## KRT73, Keratin, type II cytoskeletal 73 in Homo sapiens [Q86Y46]

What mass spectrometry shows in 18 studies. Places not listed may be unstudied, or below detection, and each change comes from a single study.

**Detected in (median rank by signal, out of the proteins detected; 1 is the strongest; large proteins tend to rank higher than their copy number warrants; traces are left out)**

- hair shaft | rank 66 of 440 (1 study)
- medulla oblongata | rank 320 of 2900 (1 study)
- tonsil | rank 290 of 2200 (1 study)
- saliva (microbial community with Homo sapiens) | rank 210 of 1100 (1 study)
- thyroid | rank 320 of 2200 (1 study)
- endometrium | rank 490 of 4000 (1 study)
- esophagus | rank 530 of 2600 (2 studies, 510 to 550)
- epidermal keratinocytes | rank 700 of 3400 (2 studies, 280 to 1100)
- occipital cortex | rank 790 of 3800 (1 study)
- seminal vesicle | rank 610 of 1800 (1 study)
- SiHa cells | rank 560 of 1400 (1 study)
- parietal cortex | rank 900 of 3700 (1 study)
- placenta | rank 760 of 2500 (1 study)
- skin | rank 1200 of 3400 (3 studies, 540 to 2300)
- oral squamous cell carcinoma | rank 1400 of 4600 (1 study)
- prostate | rank 1200 of 2500 (1 study)
- anus | rank 1500 of 2600 (1 study)
- temporal lobe | rank 2400 of 3800 (1 study)
- HaCaT cells | rank 4400 of 8400 (3 studies, 920 to 5000)

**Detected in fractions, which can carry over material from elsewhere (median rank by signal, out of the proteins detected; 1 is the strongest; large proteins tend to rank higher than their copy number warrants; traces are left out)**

- skin, amyloid fibril extract | rank 310 of 1900 (1 study)

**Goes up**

- pan-cytokeratin-positive keratinocytes laser-microdissected from FFPE skin biopsies of people | toxic epidermal necrolysis vs healthy skin | 1.8× (n=5)
- esophageal biopsies from humans | Barrett's esophagus vs normal esophagus | 6.2× (n=5)
- human induced pluripotent stem cells differentiated into keratinocytes in culture | day 17 of differentiation vs day 0 | 9.3× (n=5)

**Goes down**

- laser-microdissected inner epidermis (excluding stratum corneum) of human skin biopsies | lesional vs non-lesional skin of psoriasis patients | 1.6× (n=8)
- human induced pluripotent stem cells differentiated into keratinocytes in culture | passage 0 vs day 17 of differentiation | 1.6× (n=5)